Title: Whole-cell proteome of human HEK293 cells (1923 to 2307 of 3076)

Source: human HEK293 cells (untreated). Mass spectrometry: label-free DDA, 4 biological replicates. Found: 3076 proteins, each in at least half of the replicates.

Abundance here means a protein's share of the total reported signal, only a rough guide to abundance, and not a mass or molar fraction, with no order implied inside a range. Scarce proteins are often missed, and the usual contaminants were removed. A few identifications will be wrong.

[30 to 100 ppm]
Symbol	Protein name
AARSD1	Alanyl-tRNA editing protein Aarsd1
AATF	Protein AATF
ABCB7	Iron-sulfur clusters transporter ABCB7, mitochondrial
ABCF3	ATP-binding cassette sub-family F member 3
ABHD14B	Putative protein-lysine deacylase ABHD14B
ACACA	Acetyl-CoA carboxylase 1
ACADSB	Short/branched chain specific acyl-CoA dehydrogenase, mitochondrial
ACIN1	Apoptotic chromatin condensation inducer in the nucleus
ACOT1/ACOT2	Acyl-coenzyme A thioesterase 1
ACTR10	Actin-related protein 10
ACTR6	Actin-related protein 6
ADD3	Gamma-adducin
AGFG1	Arf-GAP domain and FG repeat-containing protein 1
AGTRAP	Type-1 angiotensin II receptor-associated protein
ALDH3A2	Aldehyde dehydrogenase family 3 member A2
ANAPC1	Anaphase-promoting complex subunit 1
ANKFY1	Rabankyrin-5
AP2M1	AP-2 complex subunit mu
AP3S1	AP-3 complex subunit sigma-1
APPL1	DCC-interacting protein 13-alpha
AQR	RNA helicase aquarius
ARFGAP3	ADP-ribosylation factor GTPase-activating protein 3
ARG2	Arginase-2, mitochondrial
ARHGAP17	Rho GTPase-activating protein 17
ARID1A	AT-rich interactive domain-containing protein 1A
ARIH1	E3 ubiquitin-protein ligase ARIH1
ATL3	Atlastin-3
ATP6AP1	V-type proton ATPase subunit S1
ATP6V0D1	V-type proton ATPase subunit d 1
ATPAF1	ATP synthase mitochondrial F1 complex assembly factor 1
BASP1	Brain acid soluble protein 1
BAZ1A	Bromodomain adjacent to zinc finger domain protein 1A
BCAT1	Branched-chain-amino-acid aminotransferase, cytosolic
BCL2L13	Bcl-2-like protein 13
BICD2	Protein bicaudal D homolog 2
BLOC1S2	Biogenesis of lysosome-related organelles complex 1 subunit 2
BMS1	Ribosome biogenesis protein BMS1 homolog
BUD23	18S rRNA (guanine-N(7))-methyltransferase
C1orf122	Uncharacterized protein C1orf122
C1orf52	UPF0690 protein C1orf52
CAMK2D	Calcium/calmodulin-dependent protein kinase type II subunit delta
CCAR1	Cell division cycle and apoptosis regulator protein 1
CCDC50	Coiled-coil domain-containing protein 50
CCDC51	Mitochondrial potassium channel
CCDC86	Coiled-coil domain-containing protein 86
CCNK	Cyclin-K
CD2AP	CD2-associated protein
CDC26	Anaphase-promoting complex subunit CDC26
CEBPZ	CCAAT/enhancer-binding protein zeta
CELF1	CUGBP Elav-like family member 1
CERS2	Ceramide synthase 2
CHAMP1	Chromosome alignment-maintaining phosphoprotein 1
CHCHD4	Mitochondrial intermembrane space import and assembly protein 40
CHID1	Chitinase domain-containing protein 1
CHP1	Calcineurin B homologous protein 1
CIAO2B	Cytosolic iron-sulfur assembly component 2B
CKS1B	Cyclin-dependent kinases regulatory subunit 1
CLPX	ATP-dependent clpX-like chaperone, mitochondrial
CMAS	N-acylneuraminate cytidylyltransferase
CMTR1	Cap-specific mRNA (nucleoside-2'-O-)-methyltransferase 1
CNOT3	CCR4-NOT transcription complex subunit 3
CNOT9	CCR4-NOT transcription complex subunit 9
COLGALT1	Procollagen galactosyltransferase 1
COQ3	Ubiquinone biosynthesis O-methyltransferase, mitochondrial
CORO7	Coronin-7
COX15	Heme A synthase COX15
CPD	Carboxypeptidase D
CPSF1	Cleavage and polyadenylation specificity factor subunit 1
CPSF2	Cleavage and polyadenylation specificity factor subunit 2
CPT2	Carnitine O-palmitoyltransferase 2, mitochondrial
CPVL	Probable serine carboxypeptidase CPVL
CREB1	Cyclic AMP-responsive element-binding protein 1
CRNKL1	Crooked neck-like protein 1
CRYZL1	Quinone oxidoreductase-like protein 1
CSK	Tyrosine-protein kinase CSK
CSNK2A2	Casein kinase II subunit alpha'
CSTF2	Cleavage stimulation factor subunit 2
CTSC	Dipeptidyl peptidase 1
CUL3	Cullin-3
CWC27	Spliceosome-associated protein CWC27 homolog
CWF19L1	CWF19-like protein 1
CYFIP1	Cytoplasmic FMR1-interacting protein 1
DCP1A	mRNA-decapping enzyme 1A
DDX10	Probable ATP-dependent RNA helicase DDX10
DDX18	ATP-dependent RNA helicase DDX18
DDX52	Probable ATP-dependent RNA helicase DDX52
DDX54	ATP-dependent RNA helicase DDX54
DDX56	Probable ATP-dependent RNA helicase DDX56
DIMT1	Dimethyladenosine transferase
DKC1	H/ACA ribonucleoprotein complex subunit DKC1
DNAJB6	DnaJ homolog subfamily B member 6
DOHH	Deoxyhypusine hydroxylase
DPF2	Zinc finger protein ubi-d4
EEA1	Early endosome antigen 1
EFL1	Elongation factor-like GTPase 1
EIF2B5	Translation initiation factor eIF2B subunit epsilon
ELOA	Elongin-A
ELP1	Elongator complex protein 1
ELP2	Elongator complex protein 2
EMC10	ER membrane protein complex subunit 10
EMC3	ER membrane protein complex subunit 3
EMC4	ER membrane protein complex subunit 4
EMC8	ER membrane protein complex subunit 8
ENY2	Transcription and mRNA export factor ENY2
EPN1	Epsin-1
EPPK1	Epiplakin
EPS15L1	Epidermal growth factor receptor substrate 15-like 1
ESYT2	Extended synaptotagmin-2
FAHD1	Oxaloacetate tautomerase FAHD1, mitochondrial
FAM3C	Protein FAM3C
FBXO22	F-box only protein 22
FLOT1	Flotillin-1
FLOT2	Flotillin-2
FMR1	Fragile X messenger ribonucleoprotein 1
GAA	Lysosomal alpha-glucosidase
GABPA	GA-binding protein alpha chain
GADD45GIP1	Large ribosomal subunit protein mL64
GALM	Galactose mutarotase
GAR1	H/ACA ribonucleoprotein complex subunit 1
GATD1	Glutamine amidotransferase-like class 1 domain-containing protein 1
GBF1	Golgi-specific brefeldin A-resistance guanine nucleotide exchange factor 1
GCDH	Glutaryl-CoA dehydrogenase, mitochondrial
GEMIN4	Gem-associated protein 4
GINS1	DNA replication complex GINS protein PSF1
GIPC1	PDZ domain-containing protein GIPC1
GLB1	Beta-galactosidase
GLG1	Golgi apparatus protein 1
GLRX	Glutaredoxin-1
GLTP	Glycolipid transfer protein
GMNN	Geminin
GMPPA	Mannose-1-phosphate guanylyltransferase regulatory subunit alpha
GNL2	Nucleolar GTP-binding protein 2
GNS	N-acetylglucosamine-6-sulfatase
GOLIM4	Golgi integral membrane protein 4
GOLPH3	Golgi phosphoprotein 3
GON7	EKC/KEOPS complex subunit GON7
GPHN	Gephyrin
GPX8	Probable glutathione peroxidase 8
GRK6	G protein-coupled receptor kinase 6
GSK3A	Glycogen synthase kinase-3 alpha
GTF3C1	General transcription factor 3C polypeptide 1
GTF3C3	General transcription factor 3C polypeptide 3
GTF3C4	General transcription factor 3C polypeptide 4
GTF3C5	General transcription factor 3C polypeptide 5
GUK1	Guanylate kinase
GYS1	Glycogen [starch] synthase, muscle
HACL1	2-hydroxyacyl-CoA lyase 1
HAGH	Hydroxyacylglutathione hydrolase, mitochondrial
HELLS	Lymphoid-specific helicase
HIBADH	3-hydroxyisobutyrate dehydrogenase, mitochondrial
HINT3	Adenosine 5'-monophosphoramidase HINT3
HNRNPUL1	Heterogeneous nuclear ribonucleoprotein U-like protein 1
HOOK1	Protein Hook homolog 1
HSD17B11	Estradiol 17-beta-dehydrogenase 11
IGBP1	Immunoglobulin-binding protein 1
IGF2R	Cation-independent mannose-6-phosphate receptor
ILK	Scaffold protein ILK
ILVBL	2-hydroxyacyl-CoA lyase 2
IMP4	U3 small nucleolar ribonucleoprotein protein IMP4
ISCA2	Iron-sulfur cluster assembly 2 homolog, mitochondrial
IWS1	Protein IWS1 homolog
JMJD6	Bifunctional arginine demethylase and lysyl-hydroxylase JMJD6
KIF2C	Kinesin-like protein KIF2C
KIF4A	Chromosome-associated kinesin KIF4A
LGALSL	Galectin-related protein
LIG1	DNA ligase 1
LIG3	DNA ligase 3
LRPAP1	Alpha-2-macroglobulin receptor-associated protein
LSM14B	Protein LSM14 homolog B
LSS	Lanosterol synthase
LYPLAL1	Lysophospholipase-like protein 1
M6PR	Cation-dependent mannose-6-phosphate receptor
MAP7D3	MAP7 domain-containing protein 3
MAPK14	Mitogen-activated protein kinase 14
MBD3	Methyl-CpG-binding domain protein 3
MCRIP1	Mapk-regulated corepressor-interacting protein 1
MGST3	Glutathione S-transferase 3, mitochondrial
MIA3	Transport and Golgi organization protein 1 homolog
MMUT	Methylmalonyl-CoA mutase, mitochondrial
MPHOSPH10	U3 small nucleolar ribonucleoprotein protein MPP10
MRM3	rRNA methyltransferase 3, mitochondrial
MRPL16	Large ribosomal subunit protein uL16m
MRPL2	Large ribosomal subunit protein uL2m
MRPL22	Large ribosomal subunit protein uL22m
MRPL23	Large ribosomal subunit protein uL23m
MRPL3	Large ribosomal subunit protein uL3m
MRPL38	Large ribosomal subunit protein mL38
MRPL44	Large ribosomal subunit protein mL44
MRPL54	Large ribosomal subunit protein mL54
MRPS11	Small ribosomal subunit protein uS11m
MRPS2	Small ribosomal subunit protein uS2m
MRPS21	Small ribosomal subunit protein bS21m
MRRF	Ribosome-recycling factor, mitochondrial
MSI2	RNA-binding protein Musashi homolog 2
MTMR1	Phosphatidylinositol-3-phosphate phosphatase MTMR1
MTR	Methionine synthase
NAA25	N-alpha-acetyltransferase 25, NatB auxiliary subunit
NAGK	N-acetyl-D-glucosamine kinase
NCKAP1	Nck-associated protein 1
NDC1	Nucleoporin NDC1
NDRG2	Protein NDRG2
NDUFB11	NADH dehydrogenase [ubiquinone] 1 beta subcomplex subunit 11, mitochondrial
NDUFB8	NADH dehydrogenase [ubiquinone] 1 beta subcomplex subunit 8, mitochondrial
NDUFS7	NADH dehydrogenase [ubiquinone] iron-sulfur protein 7, mitochondrial
NDUFS8	NADH dehydrogenase [ubiquinone] iron-sulfur protein 8, mitochondrial
NEK9	Serine/threonine-protein kinase Nek9
NELFA	Negative elongation factor A
NELFE	Negative elongation factor E
NFS1	Cysteine desulfurase
NHLRC2	NHL repeat-containing protein 2
NIBAN2	Protein Niban 2
NIFK	MKI67 FHA domain-interacting nucleolar phosphoprotein
NIT1	Deaminated glutathione amidase
NIT2	Omega-amidase NIT2
NOL6	Nucleolar protein 6
NOP2	28S rRNA (cytosine(4447)-C(5))-methyltransferase
NPC2	NPC intracellular cholesterol transporter 2
NRBP1	Nuclear receptor-binding protein
NT5DC2	5'-nucleotidase domain-containing protein 2
NUCB1	Nucleobindin-1
NUDCD1	NudC domain-containing protein 1
NUDT11/NUDT10	Diphosphoinositol polyphosphate phosphohydrolase 3-beta
NUDT9	ADP-ribose pyrophosphatase, mitochondrial
NUFIP2	FMR1-interacting protein NUFIP2
NUP160	Nuclear pore complex protein Nup160
NUP35	Nucleoporin NUP35
NUP85	Nuclear pore complex protein Nup85
NUP88	Nuclear pore complex protein Nup88
OGDH	2-oxoglutarate dehydrogenase complex component E1
OGFOD1	Prolyl 3-hydroxylase OGFOD1
OPA1	Dynamin-like GTPase OPA1, mitochondrial
OSBPL11	Oxysterol-binding protein-related protein 11
OSBPL9	Oxysterol-binding protein-related protein 9
OSGEP	tRNA N6-adenosine threonylcarbamoyltransferase
OXA1L	Mitochondrial inner membrane protein OXA1L
P3H1	Prolyl 3-hydroxylase 1
PAF1	RNA polymerase II-associated factor 1 homolog
PAWR	PRKC apoptosis WT1 regulator protein
PBK	Lymphokine-activated killer T-cell-originated protein kinase
PDCD4	Programmed cell death protein 4
PDCL3	Phosducin-like protein 3
PDE6D	Retinal rod rhodopsin-sensitive cGMP 3',5'-cyclic phosphodiesterase subunit delta
PDK3	[Pyruvate dehydrogenase (acetyl-transferring)] kinase isozyme 3, mitochondrial
PDLIM7	PDZ and LIM domain protein 7
PDS5A	Sister chromatid cohesion protein PDS5 homolog A
PDS5B	Sister chromatid cohesion protein PDS5 homolog B
PDXDC1	Pyridoxal-dependent decarboxylase domain-containing protein 1
PFKP	ATP-dependent 6-phosphofructokinase, platelet type
PGM3	Phosphoacetylglucosamine mutase
PIH1D1	PIH1 domain-containing protein 1
PIP4K2C	Phosphatidylinositol 5-phosphate 4-kinase type-2 gamma
PITPNA	Phosphatidylinositol transfer protein alpha isoform
PLCG1	1-phosphatidylinositol 4,5-bisphosphate phosphodiesterase gamma-1
PLOD1	Procollagen-lysine,2-oxoglutarate 5-dioxygenase 1
PMVK	Phosphomevalonate kinase
POLD1	DNA polymerase delta catalytic subunit
POLD2	DNA polymerase delta subunit 2
POLD3	DNA polymerase delta subunit 3
POLR2A	DNA-directed RNA polymerase II subunit RPB1
POLR2M	DNA-directed RNA polymerase II subunit GRINL1A, isoforms 4/5
POLR3C	DNA-directed RNA polymerase III subunit RPC3
POU2F1/POU2F3/POU2F2	POU domain, class 2, transcription factor 1
PPAN	Suppressor of SWI4 1 homolog
PPIL3	Peptidyl-prolyl cis-trans isomerase-like 3
PPM1B	Protein phosphatase 1B
PPP3CA	Protein phosphatase 3 catalytic subunit alpha
PPP4R2	Serine/threonine-protein phosphatase 4 regulatory subunit 2
PPP6R3	Serine/threonine-protein phosphatase 6 regulatory subunit 3
PPT1	Palmitoyl-protein thioesterase 1
PRCP	Lysosomal Pro-X carboxypeptidase
PRDX4	Peroxiredoxin-4
PRKAG1	5'-AMP-activated protein kinase subunit gamma-1
PRKCD	Protein kinase C delta type
PRPSAP1	Phosphoribosyl pyrophosphate synthase-associated protein 1
PRRC2A	Protein PRRC2A
PTBP2	Polypyrimidine tract-binding protein 2
PTDSS1	Phosphatidylserine synthase 1
PTRHD1	Putative peptidyl-tRNA hydrolase PTRHD1
PUM1	Pumilio homolog 1
PWP2	Periodic tryptophan protein 2 homolog
PYCR3	Pyrroline-5-carboxylate reductase 3
QNG1	Queuosine 5'-phosphate N-glycosylase/hydrolase
QRICH1	Transcriptional regulator QRICH1
RAB13	Ras-related protein Rab-13
RAB9A	Ras-related protein Rab-9A
RAD21	Double-strand-break repair protein rad21 homolog
RBM22	Pre-mRNA-splicing factor RBM22
RCL1	RNA 3'-terminal phosphate cyclase-like protein
REEP5	Receptor expression-enhancing protein 5
RER1	Protein RER1
RFC5	Replication factor C subunit 5
RIOK1	Serine/threonine-protein kinase RIO1
RNASEH2A	Ribonuclease H2 subunit A
ROCK2	Rho-associated protein kinase 2
RPE	Ribulose-phosphate 3-epimerase
RPS19BP1	Active regulator of SIRT1
RRAS2/RRAS	Ras-related protein R-Ras2
RRP15	RRP15-like protein
RRP7A	Ribosomal RNA-processing protein 7 homolog A
RTF1	RNA polymerase-associated protein RTF1 homolog
RTF2	Replication termination factor 2
SART3	Spliceosome associated factor 3, U4/U6 recycling protein
SCAF4	SR-related and CTD-associated factor 4
SCARB1	Scavenger receptor class B member 1
SCARB2	Lysosome membrane protein 2
SCYL1	N-terminal kinase-like protein
SDAD1	Protein SDA1 homolog
SEC24A	Protein transport protein Sec24A
SETD3	Actin-histidine N-methyltransferase
SH3GLB2	Endophilin-B2
SIN3A	Paired amphipathic helix protein Sin3a
SLC12A2	Solute carrier family 12 member 2
SLC4A1AP	Kanadaptin
SLC7A5	Large neutral amino acids transporter small subunit 1
SLTM	SAFB-like transcription modulator
SLX9	Ribosome biogenesis protein SLX9 homolog
SMARCD1	SWI/SNF-related matrix-associated actin-dependent regulator of chromatin subfamily D member 1
SNAP29	Synaptosomal-associated protein 29
SNF8	Vacuolar-sorting protein SNF8
SNX27	Sorting nexin-27
SON	Protein SON
SPATS2	Spermatogenesis-associated serine-rich protein 2
SPDL1	Protein Spindly
SPEN	Msx2-interacting protein
SQSTM1	Sequestosome-1
SRA1	Steroid receptor RNA activator 1
SREK1	Splicing regulatory glutamine/lysine-rich protein 1
SRP19	Signal recognition particle 19 kDa protein
SRPK1	SRSF protein kinase 1
SRXN1	Sulfiredoxin-1
STAM	Signal transducing adapter molecule 1
STAU1	Double-stranded RNA-binding protein Staufen homolog 1
STK4	Serine/threonine-protein kinase 4
SUMF2	Inactive C-alpha-formylglycine-generating enzyme 2
SUPT6H	Transcription elongation factor SPT6
SUPV3L1	ATP-dependent RNA helicase SUPV3L1, mitochondrial
SYMPK	Symplekin
SYNJ2BP	Synaptojanin-2-binding protein
TAB1	TGF-beta-activated kinase 1 and MAP3K7-binding protein 1
TBC1D13	TBC1 domain family member 13
TBC1D15	TBC1 domain family member 15
TBCC	Tubulin-specific chaperone C
TBRG4	FAST kinase domain-containing protein 4
TCAF1	TRPM8 channel-associated factor 1
TELO2	Telomere length regulation protein TEL2 homolog
TEX10	Testis-expressed protein 10
TFCP2	Alpha-globin transcription factor CP2
TJP1	Tight junction protein 1
TMED5	Transmembrane emp24 domain-containing protein 5
TMEM165	Putative divalent cation/proton antiporter TMEM165
TMEM38B	Trimeric intracellular cation channel type B
TMX2	Thioredoxin-related transmembrane protein 2
TMX4	Thioredoxin-related transmembrane protein 4
TP53	Cellular tumor antigen p53
TP53RK	EKC/KEOPS complex subunit TP53RK
TPP2	Tripeptidyl-peptidase 2
TPRKB	EKC/KEOPS complex subunit TPRKB
TRAPPC3	Trafficking protein particle complex subunit 3
TRIM33	E3 ubiquitin-protein ligase TRIM33
TRIP12	E3 ubiquitin-protein ligase TRIP12
TRIP6	Thyroid receptor-interacting protein 6
UBAP2	Ubiquitin-associated protein 2
UBE4A	Ubiquitin conjugation factor E4 A
UBR7	Putative E3 ubiquitin-protein ligase UBR7
UBXN7	UBX domain-containing protein 7
UFL1	E3 UFM1-protein ligase 1
USP15	Ubiquitin carboxyl-terminal hydrolase 15
UTP18	U3 small nucleolar RNA-associated protein 18 homolog
UTP6	U3 small nucleolar RNA-associated protein 6 homolog
VPS4B	Vacuolar protein sorting-associated protein 4B
WASHC2A/WASHC2C	WASH complex subunit 2A
WDR18	WD repeat-containing protein 18
WDR4	tRNA (guanine-N(7)-)-methyltransferase non-catalytic subunit WDR4
WDR5	WD repeat-containing protein 5
WDR6	tRNA (34-2'-O)-methyltransferase regulator WDR6
WDR73	Integrator complex assembly factor WDR73
XAB2	Pre-mRNA-splicing factor SYF1
XPO6	Exportin-6
XPO7	Exportin-7
YLPM1	YLP motif-containing protein 1
YRDC	Threonylcarbamoyl-AMP synthase
ZC3H14	Zinc finger CCCH domain-containing protein 14
ZC3H4	Zinc finger CCCH domain-containing protein 4
ZC3HAV1L	Zinc finger CCCH-type antiviral protein 1-like
ZNF330	Zinc finger protein 330